Title: bamD (Outer membrane protein assembly factor BamD), Pseudomonas putida

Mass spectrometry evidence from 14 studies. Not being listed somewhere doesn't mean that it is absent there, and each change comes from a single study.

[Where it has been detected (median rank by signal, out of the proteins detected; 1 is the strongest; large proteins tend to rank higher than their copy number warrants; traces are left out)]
- cultured cells	no. 500 of 2000 (14 studies, middle half 460 to 560)

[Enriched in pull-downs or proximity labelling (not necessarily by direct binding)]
- Pseudomonas putida KT2440 cells labeled in situ and enriched on streptavidin | PQQ2 probe vs native PQQ | 7.2× (n=4)
- Pseudomonas putida KT2440 cells labeled in situ and enriched on streptavidin | PQQ4 probe vs native PQQ | 2.9× (n=4)
- Pseudomonas putida KT2440 cells labeled in situ and enriched on streptavidin | PQQ6 probe vs native PQQ | 2.1× (n=4)